## EMW1 Essential for maintenance of the cell wall protein 1, Saccharomyces cerevisiae [P42842]

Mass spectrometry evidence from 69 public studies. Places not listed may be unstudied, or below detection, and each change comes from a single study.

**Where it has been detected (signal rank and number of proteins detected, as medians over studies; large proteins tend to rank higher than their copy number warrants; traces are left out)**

meiotic cells [rank 880 of 2600 (1 study)]
cultured cells [rank 1000 of 3300 (62 studies, middle half 760 to 1400)]

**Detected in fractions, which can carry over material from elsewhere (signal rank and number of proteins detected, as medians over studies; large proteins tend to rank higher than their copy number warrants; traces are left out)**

cultured cells, chromatin [rank 520 of 4300 (2 studies, 430 to 610)]
cultured cells, ribosomes [rank 390 of 1900 (1 study)]
cultured cells, ER membranes, Rtn1 immunoisolation [rank 440 of 2300 (1 study)]
cultured cells, ER membranes, Elo3 immunoisolation [rank 490 of 2100 (1 study)]
cultured cells, carbonate-washed membranes [rank 620 of 2900 (1 study)]
cultured cells, cytosol [rank 600 of 2600 (1 study)]
cultured cells, insoluble fraction [rank 790 of 3200 (2 studies, 640 to 940)]
cultured cells, crude membranes [rank 960 of 3500 (1 study)]

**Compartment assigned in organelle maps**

cytosol [yeast cells]

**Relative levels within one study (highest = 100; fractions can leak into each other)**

fractions of cultured cells: whole 100, carbonate-washed membranes 88, ER membranes, Rtn1 immunoisolation 62, crude membranes 54
fractions of cultured cells: cytosol 100, 24,000 g pellet 36, 3,000 g pellet 35, 78,000 g pellet 34, down to 6,000 g pellet 30

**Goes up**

chromatin fraction of alpha-factor G1-arrested Saccharomyces cerevisiae cells; Zeocin vs untreated, in wild-type cells: 1.3× (n=3)
Saccharomyces cerevisiae cells; Hsf1 depletion with Msn2/Msn4 deletion vs wild type, at 37 °C for 60 min: 2.1× (n=3)
Saccharomyces cerevisiae anchor-away strain cells; 42 °C for 30 min vs 25 °C, control strain: 1.9× (n=3)
Saccharomyces cerevisiae anchor-away strain cells; 42 °C for 30 min vs 25 °C, Hsf1-depleted Msn2/4-deleted cells: 3.4× (n=3)
Saccharomyces cerevisiae anchor-away strain cells; Hsf1 depletion with Msn2/Msn4 deletion vs control strain, at 37 °C for 30 min: 1.5× (n=3)
sucrose gradient fractions of formaldehyde-crosslinked cytoplasmic extracts from Saccharomyces cerevisiae BY4741 cells; 0.45 mM H2O2 (15 min) vs untreated, monosome fraction: 3.2× (n=4)
Saccharomyces cerevisiae cells; 2 h recovery vs YPE growth, wild type: 1.7× (n=3)

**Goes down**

wild-type Saccharomyces cerevisiae cells grown in SCD medium; tunicamycin (4 h) vs untreated: 1.6× (n=4)
soluble fraction of Saccharomyces cerevisiae cultures; 42 °C for 30 min vs 25 °C: 2.8× (n=6)
soluble fraction of Saccharomyces cerevisiae cultures; 46 °C for 10 min vs 25 °C: 12× (n=3)
soluble fraction of Saccharomyces cerevisiae cultures; 46 °C for 30 min vs 25 °C: 9.5× (n=3)
Saccharomyces cerevisiae chemostat cultures at dilution rate 0.2 per hour; nitrogen limitation (C/N 30) vs carbon limitation: 1.5× (n=2)
Saccharomyces cerevisiae chemostat cultures at dilution rate 0.2 per hour; nitrogen limitation (C/N 50) vs carbon limitation: 1.7× (n=2)
Saccharomyces cerevisiae chemostat cultures at dilution rate 0.2 per hour; nitrogen limitation (C/N 115) vs carbon limitation: 1.6× (n=2)
Saccharomyces cerevisiae cells in culture, treated with bortezomib; heat stress 37 °C for 30 min vs 25 °C, both with bortezomib: 1.9× (n=3)
Saccharomyces cerevisiae cells in culture, treated with bortezomib; heat stress 42 °C for 30 min vs 25 °C, both with bortezomib: 1.7× (n=3)
Saccharomyces cerevisiae cells; 37 °C for 60 min vs 25 °C, wild type: 1.7× (n=3)
Saccharomyces cerevisiae cells; 42 °C for 60 min vs 25 °C, wild type: 2.5× (n=3)
Saccharomyces cerevisiae cells; Hsf1 depletion with Msn2/Msn4 deletion vs wild type, at 42 °C for 60 min: quantified only in WT soluble 42C (n=3)
high-speed sedimentation fractions of cross-linked lysate of Saccharomyces cerevisiae cells expressing Myc-tagged Tpk3; heat stress (39 C) vs unstressed, supernatant fraction: 1.8× (n=3)
whole-cell homogenate of Saccharomyces cerevisiae (strain SSY122) cells grown in SCD medium; 2 ug/ml tunicamycin (3 h) vs untreated: 1.5× (n=3)

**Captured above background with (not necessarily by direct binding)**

anti-FLAG pull-downs from Saccharomyces cerevisiae cells; Taf2-Flag pull-down vs untagged strain: 3× (n=3)